**EbpII, Ejaculatory bulb-specific protein 2, Drosophila melanogaster**

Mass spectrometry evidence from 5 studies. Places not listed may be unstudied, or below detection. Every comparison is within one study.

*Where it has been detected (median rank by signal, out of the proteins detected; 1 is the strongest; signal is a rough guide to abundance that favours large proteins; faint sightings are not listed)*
female reproductive tract	rank 25 of 1700 (1 study)
whole body	rank 500 of 4300 (2 studies, 28 to 980)
head	rank 1800 of 5300 (1 study)
testis	rank 2200 of 5700 (1 study)

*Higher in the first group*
Acetobacter recolonization vs germ-free [whole Drosophila melanogaster flies]: 1.8-fold (n=3)

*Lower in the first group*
mating with iab-6cocu males vs mating with wild-type males [reproductive tract of adult mated female Drosophila melanogaster with ovaries removed]: 1.7-fold (n=5)
germ-free vs conventionally reared [whole Drosophila melanogaster flies]: 2.9-fold (n=3)